Proteome of human cytotrophoblast progenitor cells induced to syncytialize, scrambled-siRNA control [1-224 of 2912]

Cytotrophoblast progenitor cells derived from blastomeres of donated cleavage-stage human embryos were grown on gelatin-coated plates. They were transfected with a non-targeting scrambled siRNA and switched to a syncytialization medium containing forskolin to drive fusion toward syncytiotrophoblast. They were harvested six days after transfection. These cells are the control for knockdown of melanophilin (MLPH), a Rab27 effector involved in vesicle transport that is reduced during syncytialization.

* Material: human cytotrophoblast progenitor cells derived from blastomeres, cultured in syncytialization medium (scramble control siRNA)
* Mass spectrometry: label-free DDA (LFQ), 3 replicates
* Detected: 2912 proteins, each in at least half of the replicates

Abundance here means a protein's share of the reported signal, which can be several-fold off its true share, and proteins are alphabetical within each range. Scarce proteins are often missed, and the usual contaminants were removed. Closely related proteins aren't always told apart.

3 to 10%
* ACTA2 (Actin, aortic smooth muscle)
* ACTG1 (Actin, cytoplasmic 2)

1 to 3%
* EEF1A1/EEF1A1P5 (Elongation factor 1-alpha 1)
* GAPDH (Glyceraldehyde-3-phosphate dehydrogenase)
* IGFBP3 (Insulin-like growth factor-binding protein 3)
* LGALS1 (Galectin-1)
* SERPINH1 (Serpin H1)
* TUBA1A/TUBA3D/TUBA3C (Tubulin alpha-1A chain)
* VIM (Vimentin)

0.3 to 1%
* ACTB (Actin, cytoplasmic 1)
* ANXA1 (Annexin A1)
* ANXA2/ANXA2P2 (Annexin A2)
* ANXA5 (Annexin A5)
* ARF3/ARF1 (ADP-ribosylation factor 3)
* CALR (Calreticulin)
* CALU (Calumenin)
* CFL1 (Cofilin-1)
* COL3A1 (Collagen alpha-1(III) chain)
* ENO1 (Alpha-enolase)
* FLNA (Filamin-A)
* FLNB (Filamin-B)
* H2BC13/H2BC9/H2BC15/… (Histone H2B type 1-L)
* HNRNPA2B1 (Heterogeneous nuclear ribonucleoproteins A2/B1)
* HSPA5 (Endoplasmic reticulum chaperone BiP)
* HSPA8 (Heat shock cognate 71 kDa protein)
* HSPB1 (Heat shock protein beta-1)
* KRT18 (Keratin, type I cytoskeletal 18)
* KRT8 (Keratin, type II cytoskeletal 8)
* LDHA (L-lactate dehydrogenase A chain)
* NPM1 (Nucleophosmin)
* P4HB (Protein disulfide-isomerase)
* PFN1 (Profilin-1)
* PKM (Pyruvate kinase PKM)
* PPIA (Peptidyl-prolyl cis-trans isomerase A)
* PPIB (Peptidyl-prolyl cis-trans isomerase B)
* RPS27A/UBC/UBB/… (Ubiquitin-ribosomal protein eS31 fusion protein)
* TPI1 (Triosephosphate isomerase)
* TPM3 (Tropomyosin alpha-3 chain)
* TUBA1B (Tubulin alpha-1B chain)
* TUBB (Tubulin beta chain)
* TUBB4B (Tubulin beta-4B chain)
* TUBB8/TUBB8B (Tubulin beta-8 chain)

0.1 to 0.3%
* ACTN1 (Alpha-actinin-1)
* AHNAK (Neuroblast differentiation-associated protein AHNAK)
* AKR1A1 (Aldo-keto reductase family 1 member A1)
* AKR1B1 (Aldo-keto reductase family 1 member B1)
* ALDH1A1 (Aldehyde dehydrogenase 1A1)
* ALDOA (Fructose-bisphosphate aldolase A)
* ALDOC (Fructose-bisphosphate aldolase C)
* ANXA6 (Annexin A6)
* ARHGDIA (Rho GDP-dissociation inhibitor 1)
* ATP5F1A (ATP synthase F(1) complex subunit alpha, mitochondrial)
* ATP5F1B (ATP synthase F(1) complex subunit beta, mitochondrial)
* CALD1 (Caldesmon)
* CALM3/CALM2/CALM1 (Calmodulin-3)
* CANX (Calnexin)
* CCT3 (T-complex protein 1 subunit gamma)
* CD44 (CD44 antigen)
* CKAP4 (Cytoskeleton-associated protein 4)
* CLIC1 (Chloride intracellular channel protein 1)
* CLTC (Clathrin heavy chain 1)
* COL1A1 (Collagen alpha-1(I) chain)
* COL1A2 (Collagen alpha-2(I) chain)
* COL5A2 (Collagen alpha-2(V) chain)
* COL6A3 (Collagen alpha-3(VI) chain)
* COTL1 (Coactosin-like protein)
* CSE1L (Exportin-2)
* CSRP1 (Cysteine and glycine-rich protein 1)
* CTSB (Cathepsin B)
* DPYSL2 (Dihydropyrimidinase-related protein 2)
* DPYSL3 (Dihydropyrimidinase-related protein 3)
* EEF1B2 (Elongation factor 1-beta)
* EEF2 (Elongation factor 2)
* EIF4A1 (Eukaryotic initiation factor 4A-I)
* EIF5A/EIF5AL1 (Eukaryotic translation initiation factor 5A-1)
* FKBP10 (Peptidyl-prolyl cis-trans isomerase FKBP10)
* FLNC (Filamin-C)
* FSCN1 (Fascin)
* G6PD (Glucose-6-phosphate 1-dehydrogenase)
* GANAB (Neutral alpha-glucosidase AB)
* GARS1 (Glycine--tRNA ligase)
* GSTP1 (Glutathione S-transferase P)
* H1-4 (Histone H1.4)
* H2AC18/H2AC11/H2AC14/… (Histone H2A type 2-A)
* HMGB1/HMGB1P1 (High mobility group protein B1)
* HNRNPA1/HNRNPA1L3/HNRNPA1L2 (Heterogeneous nuclear ribonucleoprotein A1)
* HNRNPD (Heterogeneous nuclear ribonucleoprotein D0)
* HNRNPK (Heterogeneous nuclear ribonucleoprotein K)
* HSP90AA1 (Heat shock protein HSP 90-alpha)
* HSP90AB1 (Heat shock protein HSP 90-beta)
* HSP90B1 (Endoplasmin)
* HSPD1 (60 kDa heat shock protein, mitochondrial)
* HSPE1 (10 kDa heat shock protein, mitochondrial)
* KRT19 (Keratin, type I cytoskeletal 19)
* LASP1 (LIM and SH3 domain protein 1)
* LDHB (L-lactate dehydrogenase B chain)
* LMNA (Prelamin-A/C)
* MDH2 (Malate dehydrogenase, mitochondrial)
* MSN (Moesin)
* MT2A/MT1M/MT1G (Metallothionein-2)
* MYH9 (Myosin-9)
* MYL6 (Myosin light polypeptide 6)
* NME2/NME1 (Nucleoside diphosphate kinase B)
* NNMT (Nicotinamide N-methyltransferase)
* NPEPPS (Puromycin-sensitive aminopeptidase)
* P4HA2 (Prolyl 4-hydroxylase subunit alpha-2)
* PDIA3 (Protein disulfide-isomerase A3)
* PDIA4 (Protein disulfide-isomerase A4)
* PDIA6 (Protein disulfide-isomerase A6)
* PGAM1 (Phosphoglycerate mutase 1)
* PGK1 (Phosphoglycerate kinase 1)
* PHGDH (D-3-phosphoglycerate dehydrogenase)
* PRDX1 (Peroxiredoxin-1)
* PRDX6 (Peroxiredoxin-6)
* PSAT1 (Phosphoserine aminotransferase)
* PTBP1 (Polypyrimidine tract-binding protein 1)
* QPRT (Nicotinate-nucleotide pyrophosphorylase [carboxylating])
* RAB10 (Ras-related protein Rab-10)
* RAB1A (Ras-related protein Rab-1A)
* RAB6A (Ras-related protein Rab-6A)
* RACK1 (Small ribosomal subunit protein RACK1)
* RAN (GTP-binding nuclear protein Ran)
* RCN1 (Reticulocalbin-1)
* RPL10A (Large ribosomal subunit protein uL1)
* RPL11 (Large ribosomal subunit protein uL5)
* RPL15 (Large ribosomal subunit protein eL15)
* RPL18 (Large ribosomal subunit protein eL18)
* RPL22 (Large ribosomal subunit protein eL22)
* RPL3 (Large ribosomal subunit protein uL3)
* RPL30 (Large ribosomal subunit protein eL30)
* RPL37A (Large ribosomal subunit protein eL43)
* RPL6 (Large ribosomal subunit protein eL6)
* RPL7 (Large ribosomal subunit protein uL30)
* RPLP0/RPLP0P6 (Large ribosomal subunit protein uL10)
* RPS15 (Small ribosomal subunit protein uS19)
* RPS17 (Small ribosomal subunit protein eS17)
* RPS2 (Small ribosomal subunit protein uS5)
* RPS20 (Small ribosomal subunit protein uS10)
* RPS3 (Small ribosomal subunit protein uS3)
* RPS3A (Small ribosomal subunit protein eS1)
* RPS4X (Small ribosomal subunit protein eS4, X isoform)
* RPS7 (Small ribosomal subunit protein eS7)
* RPS8 (Small ribosomal subunit protein eS8)
* RPSA/RPSA2 (Small ribosomal subunit protein uS2)
* RTN4 (Reticulon-4)
* SEPTIN2 (Septin-2)
* SF3A3 (Splicing factor 3A subunit 3)
* SLC25A3 (Solute carrier family 25 member 3)
* SLC25A6 (ADP/ATP translocase 3)
* SOD2 (Superoxide dismutase [Mn], mitochondrial)
* SPTBN1 (Spectrin beta chain, non-erythrocytic 1)
* SRP72 (Signal recognition particle subunit SRP72)
* SRRT (Serrate RNA effector molecule homolog)
* STAG2/STAG1 (Cohesin subunit SA-2)
* TAGLN (Transgelin)
* TBC1D15 (TBC1 domain family member 15)
* TGM2 (Protein-glutamine gamma-glutamyltransferase 2)
* TKT (Transketolase)
* TPM2 (Tropomyosin beta chain)
* TPM4 (Tropomyosin alpha-4 chain)
* TUBA1C (Tubulin alpha-1C chain)
* TUBB2A/TUBB2B (Tubulin beta-2A chain)
* TXN (Thioredoxin)
* TXNDC5 (Thioredoxin domain-containing protein 5)
* UCHL1 (Ubiquitin carboxyl-terminal hydrolase isozyme L1)
* VCL (Vinculin)
* VDAC1 (Non-selective voltage-gated ion channel VDAC1)
* VDAC2 (Non-selective voltage-gated ion channel VDAC2)
* WARS1 (Tryptophan--tRNA ligase, cytoplasmic)
* YBX1 (Y-box-binding protein 1)

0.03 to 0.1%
* ARF4 (ADP-ribosylation factor 4)
* CAP1 (Adenylyl cyclase-associated protein 1)
* CAV1 (Caveolin-1)
* CNN3 (Calponin-3)
* COL6A1 (Collagen alpha-1(VI) chain)
* CTSD (Cathepsin D)
* DSTN (Destrin)
* EEF1G (Elongation factor 1-gamma)
* EIF2A (Eukaryotic translation initiation factor 2A)
* GDI2 (Rab GDP dissociation inhibitor beta)
* GNB1 (Guanine nucleotide-binding protein G(I)/G(S)/G(T) subunit beta-1)
* GPI (Glucose-6-phosphate isomerase)
* H1-5 (Histone H1.5)
* H3C1/H3-3A/H3C15/… (Histone H3.1)
* H4C1 (Histone H4)
* HNRNPA3 (Heterogeneous nuclear ribonucleoprotein A3)
* HNRNPH1 (Heterogeneous nuclear ribonucleoprotein H)
* HNRNPU (Heterogeneous nuclear ribonucleoprotein U)
* KARS1 (Lysine--tRNA ligase)
* MYDGF (Myeloid-derived growth factor)
* NCL (Nucleolin)
* NQO1 (NAD(P)H dehydrogenase [quinone] 1)
* P4HA1 (Prolyl 4-hydroxylase subunit alpha-1)
* PCBP1 (Poly(rC)-binding protein 1)
* PLS3 (Plastin-3)
* PRDX2 (Peroxiredoxin-2)
* PRDX3 (Thioredoxin-dependent peroxide reductase, mitochondrial)
* PRDX4 (Peroxiredoxin-4)
* PRKCSH (Glucosidase 2 subunit beta)
* RAP1B/RAP1BL (Ras-related protein Rap-1b)
* RHOA (Transforming protein RhoA)
* RPL12 (Large ribosomal subunit protein uL11)
* RPL13A (Large ribosomal subunit protein uL13)
* RPL18A (Large ribosomal subunit protein eL20)
* RPL21 (Large ribosomal subunit protein eL21)
* RPL23 (Large ribosomal subunit protein uL14)
* RPL26 (Large ribosomal subunit protein uL24)
* RPL27 (Large ribosomal subunit protein eL27)
* RPL27A (Large ribosomal subunit protein uL15)
* RPL4 (Large ribosomal subunit protein uL4)
* RPL5 (Large ribosomal subunit protein uL18)
* RPL7A (Large ribosomal subunit protein eL8)
* RPS12 (Small ribosomal subunit protein eS12)
* RPS14 (Small ribosomal subunit protein uS11)
* RPS15A (Small ribosomal subunit protein uS8)
* RPS16 (Small ribosomal subunit protein uS9)
* RPS25 (Small ribosomal subunit protein eS25)
* RPS6 (Small ribosomal subunit protein eS6)
* RPS9 (Small ribosomal subunit protein uS4)
* SURF4 (Surfeit locus protein 4)
* TMED10 (Transmembrane emp24 domain-containing protein 10)
* TPT1 (Translationally-controlled tumor protein)
* TUBB6 (Tubulin beta-6 chain)
* UBA1 (Ubiquitin-like modifier-activating enzyme 1)

The most abundant proteins are cytoskeletal (actins, tubulins, vimentin, filamins), glycolytic enzymes (GAPDH, enolase, pyruvate kinase, triosephosphate isomerase) and ER chaperones. Epithelial keratins 8 and 18 sit alongside smooth muscle actin, collagens I and III and the collagen chaperone SERPINH1, so the cultured cells have a partly mesenchymal-looking profile. IGFBP3 is among the top proteins.